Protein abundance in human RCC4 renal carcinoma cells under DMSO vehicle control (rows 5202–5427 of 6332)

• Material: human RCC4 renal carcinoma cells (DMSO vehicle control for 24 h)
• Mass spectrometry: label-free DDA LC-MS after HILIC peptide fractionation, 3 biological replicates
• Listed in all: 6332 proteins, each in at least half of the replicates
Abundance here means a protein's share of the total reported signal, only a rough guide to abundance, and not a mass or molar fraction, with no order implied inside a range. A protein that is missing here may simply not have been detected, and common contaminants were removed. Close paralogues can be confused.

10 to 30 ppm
gene	protein_name
FSTL3	Follistatin-related protein 3
TRABD	TraB domain-containing protein
USP19	Ubiquitin carboxyl-terminal hydrolase 19

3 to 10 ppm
gene_name	description
AARSD1	Alanyl-tRNA editing protein Aarsd1
ABCA1	Phospholipid-transporting ATPase ABCA1
ABHD16A	Phosphatidylserine lipase ABHD16A
ACCS	1-aminocyclopropane-1-carboxylate synthase-like protein 1
ADCY9	Adenylate cyclase type 9
AGPAT2	1-acyl-sn-glycerol-3-phosphate acyltransferase beta
AGPAT4	1-acyl-sn-glycerol-3-phosphate acyltransferase delta
AHR	Aryl hydrocarbon receptor
ANKRD52	Serine/threonine-protein phosphatase 6 regulatory ankyrin repeat subunit C
ARB2A	Cotranscriptional regulator ARB2A
ARHGAP5	Rho GTPase-activating protein 5
ARIH2	E3 ubiquitin-protein ligase ARIH2
ASAP2	Arf-GAP with SH3 domain, ANK repeat and PH domain-containing protein 2
ATG101	Autophagy-related protein 101
ATP11A	Phospholipid-transporting ATPase IH
BMPR2	Bone morphogenetic protein receptor type-2
BOLA3	BolA-like protein 3
C12orf57	Protein C10
C2orf49	Ashwin
C4A/C4B	Complement C4-A
C9orf78	Splicing factor C9orf78
CALCOCO1	Calcium-binding and coiled-coil domain-containing protein 1
CAMKK2	Calcium/calmodulin-dependent protein kinase kinase 2
CCDC51	Mitochondrial potassium channel
CCNB1	G2/mitotic-specific cyclin-B1
CCNH	Cyclin-H
CD68	Macrosialin
CDCA3	Cell division cycle-associated protein 3
CDK17	Cyclin-dependent kinase 17
CDKN2C	Cyclin-dependent kinase 4 inhibitor C
CFAP36	Cilia- and flagella-associated protein 36
CHML	Rab proteins geranylgeranyltransferase component A 2
CHMP4C	Charged multivesicular body protein 4c
CHRAC1	Chromatin accessibility complex protein 1
CISD1	CDGSH iron-sulfur domain-containing protein 1
CIZ1	Cip1-interacting zinc finger protein
COA5	Cytochrome c oxidase assembly factor 5
COL6A1	Collagen alpha-1(VI) chain
COL8A1	Collagen alpha-1(VIII) chain
CRELD2	Protein disulfide isomerase CRELD2
CTU1	Cytoplasmic tRNA 2-thiolation protein 1
DCAF12L1	DDB1- and CUL4-associated factor 12-like protein 1
DCLK2	Serine/threonine-protein kinase DCLK2
DGCR8	Microprocessor complex subunit DGCR8
DIPK1A	Divergent protein kinase domain 1A
DMTN	Dematin
DMXL1	DmX-like protein 1
DNAJB14	DnaJ homolog subfamily B member 14
DNAJC16	DnaJ homolog subfamily C member 16
DYNLT3	Dynein light chain Tctex-type 3
EDEM3	ER degradation-enhancing alpha-mannosidase-like protein 3
EED	Polycomb protein EED
EEF1AKMT2	EEF1A lysine methyltransferase 2
ELOA	Elongin-A
EP400	E1A-binding protein p400
EXOSC2	Exosome complex component RRP4
FAM8A1	Protein FAM8A1
FAR1	Fatty acyl-CoA reductase 1
FBXO28	F-box only protein 28
FGD4	FYVE, RhoGEF and PH domain-containing protein 4
FHIP2A	FHF complex subunit HOOK interacting protein 2A
FRG1	Protein FRG1
FUT8	Alpha-(1,6)-fucosyltransferase
GGA1	ADP-ribosylation factor-binding protein GGA1
GGCX	Vitamin K-dependent gamma-carboxylase
GGPS1	Geranylgeranyl pyrophosphate synthase
GLT8D1	Glycosyltransferase 8 domain-containing protein 1
GPALPP1	GPALPP motifs-containing protein 1
GPRC5A	Retinoic acid-induced protein 3
GTF2H3	General transcription factor IIH subunit 3
GUF1	Translation factor GUF1, mitochondrial
HELZ2	3'-5' exoribonuclease HELZ2
HLCS	Biotin--protein ligase
HMGCR	3-hydroxy-3-methylglutaryl-coenzyme A reductase
HSD17B11	Estradiol 17-beta-dehydrogenase 11
HSD17B8	(3R)-3-hydroxyacyl-CoA dehydrogenase
HSPA13	Heat shock 70 kDa protein 13
IFT140	Intraflagellar transport protein 140 homolog
IFT81	Intraflagellar transport protein 81 homolog
INTS2	Integrator complex subunit 2
IQCJ-SCHIP1/SCHIP1	IQCJ-SCHIP1 readthrough transcript protein
ISG20L2	Interferon-stimulated 20 kDa exonuclease-like 2
ITGA1	Integrin alpha-1
ITGB1BP1	Integrin beta-1-binding protein 1
ITM2C	Integral membrane protein 2C
KIAA0930	Uncharacterized protein KIAA0930
KIAA2013	Uncharacterized protein KIAA2013
KIF16B	Kinesin-like protein KIF16B
KIF21A	Kinesin-like protein KIF21A
KLHL22	Kelch-like protein 22
KRI1	Protein KRI1 homolog
KRIT1	Krev interaction trapped protein 1
LAMTOR4	Ragulator complex protein LAMTOR4
LEO1	RNA polymerase-associated protein LEO1
LIMK1	LIM domain kinase 1
LPCAT4	Lysophospholipid acyltransferase LPCAT4
LRP10	Low-density lipoprotein receptor-related protein 10
MAEA	E3 ubiquitin-protein transferase MAEA
MAP2K7	Dual specificity mitogen-activated protein kinase kinase 7
MAP3K2	Mitogen-activated protein kinase kinase kinase 2
MAP4K3	Mitogen-activated protein kinase kinase kinase kinase 3
MDC1	Mediator of DNA damage checkpoint protein 1
MED25	Mediator of RNA polymerase II transcription subunit 25
MED4	Mediator of RNA polymerase II transcription subunit 4
MIF4GD	MIF4G domain-containing protein
MIOS	GATOR2 complex protein MIOS
MLLT10	Protein AF-10
MLST8	Target of rapamycin complex subunit LST8
MORC3	MORC family CW-type zinc finger protein 3
MPHOSPH6	M-phase phosphoprotein 6
MRFAP1	MORF4 family-associated protein 1
MRGBP	MRG/MORF4L-binding protein
MRPL50	Large ribosomal subunit protein mL50
MSRA	Mitochondrial peptide methionine sulfoxide reductase
MTRF1L	Peptide chain release factor 1-like, mitochondrial
NAA40	N-alpha-acetyltransferase 40
NAT1	Arylamine N-acetyltransferase 1
NAXD	ATP-dependent (S)-NAD(P)H-hydrate dehydratase
NCBP3	Nuclear cap-binding protein subunit 3
NCOA3	Nuclear receptor coactivator 3
NDST1	Bifunctional heparan sulfate N-deacetylase/N-sulfotransferase 1
NDUFA11	NADH dehydrogenase [ubiquinone] 1 alpha subcomplex subunit 11
NDUFB8	NADH dehydrogenase [ubiquinone] 1 beta subcomplex subunit 8, mitochondrial
NEPRO	Nucleolus and neural progenitor protein
NFX1	Transcriptional repressor NF-X1
NFXL1	NF-X1-type zinc finger protein NFXL1
NME7	Nucleoside diphosphate kinase homolog 7
NTM	Neurotrimin
NUMBL	Numb-like protein
OSTM1	Osteopetrosis-associated transmembrane protein 1
PAXIP1	PAX-interacting protein 1
PCDHGB5	Protocadherin gamma-B5
PCF11	Pre-mRNA cleavage complex 2 protein Pcf11
PDZD8	PDZ domain-containing protein 8
PHC3	Polyhomeotic-like protein 3
PIK3R2	Phosphatidylinositol 3-kinase regulatory subunit beta
PIKFYVE	1-phosphatidylinositol 3-phosphate 5-kinase
PJA2	E3 ubiquitin-protein ligase Praja-2
PMM1	Phosphomannomutase 1
PNKD	Probable thioesterase PNKD
POLR2M	DNA-directed RNA polymerase II subunit GRINL1A
PPIL2	RING-type E3 ubiquitin-protein ligase PPIL2
PPP3CB	Serine/threonine-protein phosphatase 2B catalytic subunit beta isoform
PPP3CC	Serine/threonine-protein phosphatase 2B catalytic subunit gamma isoform
PPTC7	Protein phosphatase PTC7 homolog
PRCC	Proline-rich protein PRCC
PRPF39	Pre-mRNA-processing factor 39
PRUNE1	Exopolyphosphatase PRUNE1
PSG4	Pregnancy-specific beta-1-glycoprotein 4
PTPN2	Tyrosine-protein phosphatase non-receptor type 2
PTPN9	Tyrosine-protein phosphatase non-receptor type 9
PTPRS	Receptor-type tyrosine-protein phosphatase S
QRSL1	Glutamyl-tRNA(Gln) amidotransferase subunit A, mitochondrial
RAB6B	Ras-related protein Rab-6B
RASA2	Ras GTPase-activating protein 2
RASSF8	Ras association domain-containing protein 8
RBBP5	Retinoblastoma-binding protein 5
RBM15B	Putative RNA-binding protein 15B
RC3H1	Roquin-1
RMDN3	Regulator of microtubule dynamics protein 3
RNF113A	E3 ubiquitin-protein ligase RNF113A
RNF6	E3 ubiquitin-protein ligase RNF6
RPP38	Ribonuclease P protein subunit p38
RPUSD3	Mitochondrial mRNA pseudouridine synthase RPUSD3
SARAF	Store-operated calcium entry-associated regulatory factor
SCO2	Protein SCO2 homolog, mitochondrial
SDAD1	Protein SDA1 homolog
SELENOK	Selenoprotein K
SERINC3	Serine incorporator 3
SHROOM1	Protein Shroom1
SLC19A1	Reduced folate transporter
SLC25A20	Mitochondrial carnitine/acylcarnitine carrier protein
SLC25A40	Mitochondrial glutathione transporter SLC25A40
SLC31A1	High affinity copper uptake protein 1
SLC38A2	Sodium-coupled neutral amino acid symporter 2
SLC4A2	Anion exchange protein 2
SMARCAD1	SWI/SNF-related matrix-associated actin-dependent regulator of chromatin subfamily A containing DEAD/H box 1
SNX7	Sorting nexin-7
SOS1	Son of sevenless homolog 1
SOWAHC	Ankyrin repeat domain-containing protein SOWAHC
SOX12	Transcription factor SOX-12
SPIRE1	Protein spire homolog 1
SPRYD7	SPRY domain-containing protein 7
SSR3	Translocon-associated protein subunit gamma
STRN3	Striatin-3
SYDE1	Rho GTPase-activating protein SYDE1
TANC2	Protein TANC2
TANGO6	Transport and Golgi organization protein 6 homolog
TASOR	Protein TASOR
TATDN1	Deoxyribonuclease TATDN1
TDP2	Tyrosyl-DNA phosphodiesterase 2
TDRD3	Tudor domain-containing protein 3
TFB1M	Dimethyladenosine transferase 1, mitochondrial
TFE3	Transcription factor E3
TGFBR1	TGF-beta receptor type-1
THNSL1	Threonine synthase-like 1
THUMPD3	tRNA (guanine(6)-N(2))-methyltransferase THUMP3
TIMM23	Mitochondrial import inner membrane translocase subunit Tim23
TMEM161A	Transmembrane protein 161A
TMEM237	Transmembrane protein 237
TMX4	Thioredoxin-related transmembrane protein 4
TNRC6A	Trinucleotide repeat-containing gene 6A protein
TRAPPC10	Trafficking protein particle complex subunit 10
TRAPPC4	Trafficking protein particle complex subunit 4
TRAPPC8	Trafficking protein particle complex subunit 8
TRAPPC9	Trafficking protein particle complex subunit 9
TSC1	Hamartin
TSPAN9	Tetraspanin-9
TSTD2	Thiosulfate sulfurtransferase/rhodanese-like domain-containing protein 2
TTC17	Tetratricopeptide repeat protein 17
TUBGCP4	Gamma-tubulin complex component 4
TUBGCP6	Gamma-tubulin complex component 6
TYW1/TYW1B	S-adenosyl-L-methionine-dependent tRNA 4-demethylwyosine synthase TYW1
UBAP1	Ubiquitin-associated protein 1
UNC119	Protein unc-119 homolog A
USP28	Ubiquitin carboxyl-terminal hydrolase 28
VEZT	Vezatin
VPS26C	Vacuolar protein sorting-associated protein 26C
VPS36	Vacuolar protein-sorting-associated protein 36
XPO6	Exportin-6
ZHX2	Zinc fingers and homeoboxes protein 2
ZNF579	Zinc finger protein 579
ZNRF2	E3 ubiquitin-protein ligase ZNRF2